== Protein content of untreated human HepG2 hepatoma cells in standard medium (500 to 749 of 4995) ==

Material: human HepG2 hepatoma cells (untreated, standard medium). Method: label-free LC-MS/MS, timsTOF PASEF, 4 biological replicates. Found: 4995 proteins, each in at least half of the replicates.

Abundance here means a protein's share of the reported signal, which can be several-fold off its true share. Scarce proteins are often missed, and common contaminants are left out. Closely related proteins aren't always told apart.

  Hydroxyacyl-coenzyme A dehydrogenase, mitochondrial (HADH) [Q16836] [0.044%]
  KH domain-containing, RNA-binding, signal transduction-associated protein 1 (KHDRBS1) [Q07666] [0.043%]
  Coatomer subunit gamma-1 (COPG1) [Q9Y678] [0.043%]
  Rho-associated protein kinase 1 (ROCK1) [Q13464] [0.043%]
  Asparagine--tRNA ligase, cytoplasmic (NARS1) [O43776] [0.043%]
  Dynein light chain 1, cytoplasmic (DYNLL1) [P63167] [0.043%]
  ATP-dependent RNA helicase A (DHX9) [Q08211] [0.043%]
  3-mercaptopyruvate sulfurtransferase (MPST) [P25325] [0.043%]
  Splicing factor 3A subunit 3 (SF3A3) [Q12874] [0.043%]
  Methionine--tRNA ligase, cytoplasmic (MARS1) [P56192] [0.042%]
  Large ribosomal subunit protein uL13 (RPL13A) [P40429] [0.042%]
  Delta(3,5)-Delta(2,4)-dienoyl-CoA isomerase, mitochondrial (ECH1) [Q13011] [0.042%]
  Arginine--tRNA ligase, cytoplasmic (RARS1) [P54136] [0.042%]
  Cytoskeleton-associated protein 4 (CKAP4) [Q07065] [0.042%]
  Heterogeneous nuclear ribonucleoprotein H3 (HNRNPH3) [P31942] [0.042%]
  Vesicle-associated membrane protein-associated protein A (VAPA) [Q9P0L0] [0.042%]
  RNA-binding protein 3 (RBM3) [P98179] [0.042%]
  Eukaryotic translation initiation factor 3 subunit C-like protein (EIF3CL) [B5ME19] [0.042%]
  Talin-1 (TLN1) [Q9Y490] [0.042%]
  eIF5-mimic protein 2 (BZW1) [Q7L1Q6] [0.042%]
  DNA damage-binding protein 1 (DDB1) [Q16531] [0.042%]
  Plectin (PLEC) [Q15149] [0.042%]
  Coatomer subunit beta (COPB1) [P53618] [0.042%]
  Copper transport protein ATOX1 (ATOX1) [O00244] [0.042%]
  Peroxiredoxin-4 (PRDX4) [Q13162] [0.041%]
  Cleavage and polyadenylation specificity factor subunit 6 (CPSF6) [Q16630] [0.041%]
  Ribosomal protein S6 kinase alpha-3 (RPS6KA3) [P51812] [0.041%]
  Protein VAC14 homolog (VAC14) [Q08AM6] [0.041%]
  Large ribosomal subunit protein eL20 (RPL18A) [Q02543] [0.041%]
  Programmed cell death protein 5 (PDCD5) [O14737] [0.041%]
  26S proteasome regulatory subunit 6B (PSMC4) [P43686] [0.041%]
  Nucleolar RNA helicase 2 (DDX21) [Q9NR30] [0.041%]
  Long-chain-fatty-acid--CoA ligase 4 (ACSL4) [O60488] [0.041%]
  Ras GTPase-activating protein-binding protein 2 (G3BP2) [Q9UN86] [0.041%]
  Dolichyl-diphosphooligosaccharide--protein glycosyltransferase subunit 2 (RPN2) [P04844] [0.041%]
  26S proteasome regulatory subunit 10B (PSMC6) [P62333] [0.041%]
  Superoxide dismutase [Mn], mitochondrial (SOD2) [P04179] [0.041%]
  Splicing factor U2AF 65 kDa subunit (U2AF2) [P26368] [0.04%]
  Integrin beta-1 (ITGB1) [P05556] [0.04%]
  Nucleolar and coiled-body phosphoprotein 1 (NOLC1) [Q14978] [0.04%]
  Proteasome subunit beta type-4 (PSMB4) [P28070] [0.04%]
  Thioredoxin domain-containing protein 12 (TXNDC12) [O95881] [0.04%]
  Calcyclin-binding protein (CACYBP) [Q9HB71] [0.04%]
  DnaJ homolog subfamily B member 1 (DNAJB1) [P25685] [0.04%]
  26S proteasome non-ATPase regulatory subunit 6 (PSMD6) [Q15008] [0.04%]
  SUMO-activating enzyme subunit 1 (SAE1) [Q9UBE0] [0.04%]
  Eukaryotic translation initiation factor 3 subunit M (EIF3M) [Q7L2H7] [0.04%]
  Arf-GAP domain and FG repeat-containing protein 1 (AGFG1) [P52594] [0.039%]
  Serum paraoxonase/arylesterase 2 (PON2) [Q15165] [0.039%]
  Aminoacylase-1 (ACY1) [Q03154] [0.039%]
  Eukaryotic translation initiation factor 2 subunit 2 (EIF2S2) [P20042] [0.039%]
  Guanidinoacetate N-methyltransferase (GAMT) [Q14353] [0.039%]
  Puromycin-sensitive aminopeptidase (NPEPPS) [P55786] [0.039%]
  Eukaryotic translation initiation factor 3 subunit F (EIF3F) [O00303] [0.039%]
  Glyoxalase domain-containing protein 4 (GLOD4) [Q9HC38] [0.039%]
  Stomatin-like protein 2, mitochondrial (STOML2) [Q9UJZ1] [0.039%]
  Peroxisomal multifunctional enzyme type 2 (HSD17B4) [P51659] [0.039%]
  Glutathione synthetase (GSS) [P48637] [0.039%]
  26S proteasome non-ATPase regulatory subunit 2 (PSMD2) [Q13200] [0.039%]
  S-methyl-5'-thioadenosine phosphorylase (MTAP) [Q13126] [0.039%]
  Alanine aminotransferase 2 (GPT2) [Q8TD30] [0.039%]
  SUMO-activating enzyme subunit 2 (UBA2) [Q9UBT2] [0.039%]
  Thioredoxin domain-containing protein 17 (TXNDC17) [Q9BRA2] [0.039%]
  Nucleoprotein TPR (TPR) [P12270] [0.038%]
  NADH dehydrogenase [ubiquinone] 1 alpha subcomplex subunit 5 (NDUFA5) [Q16718] [0.038%]
  Protein arginine N-methyltransferase 1 (PRMT1) [Q99873] [0.038%]
  Ezrin (EZR) [P15311] [0.038%]
  Cleavage and polyadenylation specificity factor subunit 5 (NUDT21) [O43809] [0.038%]
  ELAV-like protein 1 (ELAVL1) [Q15717] [0.038%]
  Peptidyl-prolyl cis-trans isomerase F, mitochondrial (PPIF) [P30405] [0.038%]
  FACT complex subunit SPT16 (SUPT16H) [Q9Y5B9] [0.038%]
  Protein canopy homolog 2 (CNPY2) [Q9Y2B0] [0.038%]
  Ribonucleases P/MRP protein subunit POP1 (POP1) [Q99575] [0.038%]
  Cathepsin B (CTSB) [P07858] [0.038%]
  Proteasome activator complex subunit 3 (PSME3) [P61289] [0.038%]
  Coiled-coil and C2 domain-containing protein 1B (CC2D1B) [Q5T0F9] [0.038%]
  Splicing factor 3B subunit 3 (SF3B3) [Q15393] [0.038%]
  Anamorsin (CIAPIN1) [Q6FI81] [0.038%]
  Histone H4 (H4C1) [P62805] [0.037%]
  Coatomer subunit epsilon (COPE) [O14579] [0.037%]
  Protein FAM50A (FAM50A) [Q14320] [0.037%]
  TBC1 domain family member 2B (TBC1D2B) [Q9UPU7] [0.037%]
  Ribonuclease inhibitor (RNH1) [P13489] [0.037%]
  DnaJ homolog subfamily A member 1 (DNAJA1) [P31689] [0.037%]
  ATP synthase peripheral stalk subunit b, mitochondrial (ATP5PB) [P24539] [0.037%]
  NADH-ubiquinone oxidoreductase 75 kDa subunit, mitochondrial (NDUFS1) [P28331] [0.037%]
  Pterin-4-alpha-carbinolamine dehydratase (PCBD1) [P61457] [0.037%]
  Probable ATP-dependent RNA helicase DDX17 (DDX17) [Q92841] [0.036%]
  Splicing factor U2AF 35 kDa subunit (U2AF1) [Q01081] [0.036%]
  Microtubule-associated protein 4 (MAP4) [P27816] [0.036%]
  Calponin-2 (CNN2) [Q99439] [0.036%]
  Transcription factor BTF3 homolog 4 (BTF3L4) [Q96K17] [0.036%]
  Phosphoserine phosphatase (PSPH) [P78330] [0.036%]
  Glyoxylate reductase/hydroxypyruvate reductase (GRHPR) [Q9UBQ7] [0.036%]
  rRNA 2'-O-methyltransferase fibrillarin (FBL) [P22087] [0.036%]
  Transmembrane emp24 domain-containing protein 10 (TMED10) [P49755] [0.036%]
  5'-3' exoribonuclease 2 (XRN2) [Q9H0D6] [0.036%]
  RNA-binding protein 8A (RBM8A) [Q9Y5S9] [0.036%]
  Epoxide hydrolase 1 (EPHX1) [P07099] [0.035%]
  G-rich sequence factor 1 (GRSF1) [Q12849] [0.035%]
  Talin-2 (TLN2) [Q9Y4G6] [0.035%]
  Pyridoxal-dependent decarboxylase domain-containing protein 1 (PDXDC1) [Q6P996] [0.035%]
  Large ribosomal subunit protein bL12m (MRPL12) [P52815] [0.035%]
  Sterol carrier protein 2 (SCP2) [P22307] [0.035%]
  Small ribosomal subunit protein uS4 (RPS9) [P46781] [0.035%]
  Sec1 family domain-containing protein 1 (SCFD1) [Q8WVM8] [0.035%]
  Phosphoglucomutase-1 (PGM1) [P36871] [0.035%]
  RNA-binding protein 39 (RBM39) [Q14498] [0.035%]
  Translocon-associated protein subunit delta (SSR4) [P51571] [0.035%]
  26S proteasome regulatory subunit 4 (PSMC1) [P62191] [0.035%]
  Protein CDV3 homolog (CDV3) [Q9UKY7] [0.035%]
  Signal recognition particle subunit SRP72 (SRP72) [O76094] [0.035%]
  Coronin-1C (CORO1C) [Q9ULV4] [0.035%]
  Protein NipSnap homolog 1 (NIPSNAP1) [Q9BPW8] [0.035%]
  Fatty acid CoA ligase Acsl3 (ACSL3) [O95573] [0.035%]
  2',3'-cyclic-nucleotide 3'-phosphodiesterase (CNP) [P09543] [0.035%]
  4-hydroxyphenylpyruvate dioxygenase (HPD) [P32754] [0.035%]
  FAST kinase domain-containing protein 5, mitochondrial (FASTKD5) [Q7L8L6] [0.034%]
  ADP/ATP translocase 2 (SLC25A5) [P05141] [0.034%]
  Tether containing UBX domain for GLUT4 (ASPSCR1) [Q9BZE9] [0.034%]
  TAR DNA-binding protein 43 (TARDBP) [Q13148] [0.034%]
  Dolichyl-diphosphooligosaccharide--protein glycosyltransferase 48 kDa subunit (DDOST) [P39656] [0.034%]
  26S proteasome non-ATPase regulatory subunit 11 (PSMD11) [O00231] [0.034%]
  Putative protein-lysine deacylase ABHD14B (ABHD14B) [Q96IU4] [0.034%]
  Thyroid hormone receptor-associated protein 3 (THRAP3) [Q9Y2W1] [0.034%]
  Ubiquitin carboxyl-terminal hydrolase 5 (USP5) [P45974] [0.034%]
  F-actin-capping protein subunit alpha-2 (CAPZA2) [P47755] [0.034%]
  Perilipin-2 (PLIN2) [Q99541] [0.034%]
  Adenylate kinase 4, mitochondrial (AK4) [P27144] [0.034%]
  ADP-sugar pyrophosphatase (NUDT5) [Q9UKK9] [0.034%]
  Tight junction protein 2 (TJP2) [Q9UDY2] [0.034%]
  Coatomer subunit alpha (COPA) [P53621] [0.034%]
  Cyclin-dependent kinase 7 (CDK7) [P50613] [0.033%]
  Cell division cycle and apoptosis regulator protein 1 (CCAR1) [Q8IX12] [0.033%]
  Serine/threonine-protein kinase PRP4 homolog (PRP4K) [Q13523] [0.033%]
  Aminoacyl tRNA synthase complex-interacting multifunctional protein 1 (AIMP1) [Q12904] [0.033%]
  Ubiquitin carboxyl-terminal hydrolase 14 (USP14) [P54578] [0.033%]
  BRCA2 and CDKN1A-interacting protein (BCCIP) [Q9P287] [0.033%]
  Histidine--tRNA ligase, cytoplasmic (HARS1) [P12081] [0.033%]
  MAP kinase-activating death domain protein (MADD) [Q8WXG6] [0.033%]
  Plastin-3 (PLS3) [P13797] [0.033%]
  Succinate dehydrogenase [ubiquinone] flavoprotein subunit, mitochondrial (SDHA) [P31040] [0.033%]
  Glycogen phosphorylase, brain form (PYGB) [P11216] [0.033%]
  Palmitoyl-protein thioesterase 1 (PPT1) [P50897] [0.033%]
  Sulfotransferase 2A1 (SULT2A1) [Q06520] [0.033%]
  DNA-dependent protein kinase catalytic subunit (PRKDC) [P78527] [0.033%]
  Ankyrin repeat and SAM domain-containing protein 1A (ANKS1A) [Q92625] [0.033%]
  Bcl-2-associated transcription factor 1 (BCLAF1) [Q9NYF8] [0.033%]
  Cytochrome c1, heme protein, mitochondrial (CYC1) [P08574] [0.033%]
  Ras GTPase-activating-like protein IQGAP2 (IQGAP2) [Q13576] [0.033%]
  Glycylpeptide N-tetradecanoyltransferase 1 (NMT1) [P30419] [0.033%]
  Proteasome subunit beta type-5 (PSMB5) [P28074] [0.033%]
  Tyrosine--tRNA ligase, cytoplasmic (YARS1) [P54577] [0.033%]
  Eukaryotic translation initiation factor 3 subunit B (EIF3B) [P55884] [0.033%]
  GDP-mannose 4,6 dehydratase (GMDS) [O60547] [0.033%]
  DNA replication licensing factor MCM3 (MCM3) [P25205] [0.033%]
  Eukaryotic translation initiation factor 3 subunit J (EIF3J) [O75822] [0.033%]
  Splicing factor 1 (SF1) [Q15637] [0.032%]
  Succinate--CoA ligase [ADP/GDP-forming] subunit alpha, mitochondrial (SUCLG1) [P53597] [0.032%]
  DnaJ homolog subfamily B member 11 (DNAJB11) [Q9UBS4] [0.032%]
  GRIP and coiled-coil domain-containing protein 2 (GCC2) [Q8IWJ2] [0.032%]
  V-type proton ATPase catalytic subunit A (ATP6V1A) [P38606] [0.032%]
  Protein dpy-30 homolog (DPY30) [Q9C005] [0.032%]
  Secernin-1 (SCRN1) [Q12765] [0.032%]
  Cysteine-rich protein 1 (CRIP1) [P50238] [0.032%]
  N-alpha-acetyltransferase 50 (NAA50) [Q9GZZ1] [0.032%]
  6-phosphogluconolactonase (PGLS) [O95336] [0.032%]
  ATP-dependent RNA helicase DHX15 (DHX15) [O43143] [0.032%]
  Mitochondrial proton/calcium exchanger protein (LETM1) [O95202] [0.032%]
  Cell cycle and apoptosis regulator protein 2 (CCAR2) [Q8N163] [0.032%]
  Splicing factor 3B subunit 2 (SF3B2) [Q13435] [0.032%]
  Eukaryotic translation initiation factor 3 subunit D (EIF3D) [O15371] [0.032%]
  Eukaryotic translation initiation factor 3 subunit I (EIF3I) [Q13347] [0.032%]
  Ran GTPase-activating protein 1 (RANGAP1) [P46060] [0.032%]
  RNA-splicing ligase RtcB homolog (RTCB) [Q9Y3I0] [0.032%]
  45 kDa calcium-binding protein (SDF4) [Q9BRK5] [0.031%]
  Ras-related C3 botulinum toxin substrate 1 (RAC1) [P63000] [0.031%]
  Threonine--tRNA ligase 1, cytoplasmic (TARS1) [P26639] [0.031%]
  Zyxin (ZYX) [Q15942] [0.031%]
  N-alpha-acetyltransferase 15, NatA auxiliary subunit (NAA15) [Q9BXJ9] [0.031%]
  Tripeptidyl-peptidase 1 (TPP1) [O14773] [0.031%]
  26S proteasome regulatory subunit 7 (PSMC2) [P35998] [0.031%]
  Eukaryotic translation initiation factor 3 subunit H (EIF3H) [O15372] [0.031%]
  Polyadenylate-binding protein 4 (PABPC4) [Q13310] [0.031%]
  Splicing factor 3A subunit 1 (SF3A1) [Q15459] [0.031%]
  HLA class I histocompatibility antigen, A alpha chain (HLA-A) [P04439] [0.031%]
  Sepiapterin reductase (SPR) [P35270] [0.031%]
  Exportin-1 (XPO1) [O14980] [0.031%]
  Platelet-activating factor acetylhydrolase IB subunit alpha1 (PAFAH1B3) [Q15102] [0.031%]
  BolA-like protein 2 (BOLA2) [Q9H3K6] [0.031%]
  Prefoldin subunit 5 (PFDN5) [Q99471] [0.031%]
  Sarcoplasmic/endoplasmic reticulum calcium ATPase 2 (ATP2A2) [P16615] [0.031%]
  2-oxoisovalerate dehydrogenase subunit beta, mitochondrial (BCKDHB) [P21953] [0.031%]
  Protein phosphatase 1 regulatory subunit 7 (PPP1R7) [Q15435] [0.031%]
  Reticulocalbin-2 (RCN2) [Q14257] [0.031%]
  LRP chaperone MESD (MESD) [Q14696] [0.031%]
  Dual specificity protein phosphatase 9 (DUSP9) [Q99956] [0.031%]
  Peptidyl-prolyl cis-trans isomerase FKBP1A (FKBP1A) [P62942] [0.03%]
  Squalene synthase (FDFT1) [P37268] [0.03%]
  Acidic leucine-rich nuclear phosphoprotein 32 family member E (ANP32E) [Q9BTT0] [0.03%]
  Non-selective voltage-gated ion channel VDAC3 (VDAC3) [Q9Y277] [0.03%]
  Hydroxysteroid dehydrogenase-like protein 2 (HSDL2) [Q6YN16] [0.03%]
  Ubiquitin-like FUBI-ribosomal protein eS30 fusion protein (FAU) [P62861] [0.03%]
  Probable helicase with zinc finger domain (HELZ) [P42694] [0.03%]
  Transforming protein RhoA (RHOA) [P61586] [0.03%]
  Ras-related protein Rab-14 (RAB14) [P61106] [0.03%]
  Acyl-protein thioesterase 1 (LYPLA1) [O75608] [0.03%]
  Jupiter microtubule associated homolog 1 (JPT1) [Q9UK76] [0.03%]
  Mitogen-activated protein kinase 1 (MAPK1) [P28482] [0.03%]
  Protein kinase C and casein kinase substrate in neurons protein 2 (PACSIN2) [Q9UNF0] [0.03%]
  Eukaryotic translation initiation factor 3 subunit E (EIF3E) [P60228] [0.03%]
  Glutaredoxin-related protein 5, mitochondrial (GLRX5) [Q86SX6] [0.03%]
  Thioredoxin reductase 1, cytoplasmic (TXNRD1) [Q16881] [0.03%]
  Cytochrome c oxidase subunit 6A1, mitochondrial (COX6A1) [P12074] [0.03%]
  3-ketoacyl-CoA thiolase, mitochondrial (ACAA2) [P42765] [0.029%]
  Small glutamine-rich tetratricopeptide repeat-containing protein alpha (SGTA) [O43765] [0.029%]
  DNA ligase 1 (LIG1) [P18858] [0.029%]
  Cullin-associated NEDD8-dissociated protein 1 (CAND1) [Q86VP6] [0.029%]
  Extended synaptotagmin-1 (ESYT1) [Q9BSJ8] [0.029%]
  COP9 signalosome complex subunit 8 (COPS8) [Q99627] [0.029%]
  Proteasome inhibitor PI31 subunit (PSMF1) [Q92530] [0.029%]
  dCTP pyrophosphatase 1 (DCTPP1) [Q9H773] [0.029%]
  Elongin-C (ELOC) [Q15369] [0.029%]
  Ataxin-2-like protein (ATXN2L) [Q8WWM7] [0.029%]
  Phosphoacetylglucosamine mutase (PGM3) [O95394] [0.029%]
  Programmed cell death protein 6 (PDCD6) [O75340] [0.029%]
  Very-long-chain 3-oxoacyl-CoA reductase (HSD17B12) [Q53GQ0] [0.029%]
  SAP domain-containing ribonucleoprotein (SARNP) [P82979] [0.029%]
  Proteasome subunit alpha type-4 (PSMA4) [P25789] [0.029%]
  Single-stranded DNA-binding protein, mitochondrial (SSBP1) [Q04837] [0.029%]
  Cytochrome c (CYCS) [P99999] [0.029%]
  Tropomyosin alpha-3 chain (TPM3) [P06753] [0.028%]
  Translin (TSN) [Q15631] [0.028%]
  Histone-binding protein RBBP7 (RBBP7) [Q16576] [0.028%]
  Mannosyl-oligosaccharide 1,2-alpha-mannosidase IA (MAN1A1) [P33908] [0.028%]
  Sodium/potassium-transporting ATPase subunit beta-1 (ATP1B1) [P05026] [0.028%]
  Band 4.1-like protein 2 (EPB41L2) [O43491] [0.028%]
  GTP:AMP phosphotransferase AK3, mitochondrial (AK3) [Q9UIJ7] [0.028%]
  TATA-binding protein-associated factor 2N (TAF15) [Q92804] [0.028%]
  N(G),N(G)-dimethylarginine dimethylaminohydrolase 1 (DDAH1) [O94760] [0.028%]
  Uroporphyrinogen decarboxylase (UROD) [P06132] [0.028%]
  Quinone oxidoreductase (CRYZ) [Q08257] [0.028%]
  Prohibitin 1 (PHB1) [P35232] [0.028%]
  Ubiquitin carboxyl-terminal hydrolase 7 (USP7) [Q93009] [0.028%]
  Purine nucleoside phosphorylase (PNP) [P00491] [0.028%]
  Histone H1.4 (H1-4) [P10412] [0.028%]
  Large ribosomal subunit protein eL32 (RPL32) [P62910] [0.028%]
  Putative RNA-binding protein Luc7-like 2 (LUC7L2) [Q9Y383] [0.028%]
  BAG family molecular chaperone regulator 2 (BAG2) [O95816] [0.028%]
  Pyridoxal kinase (PDXK) [O00764] [0.028%]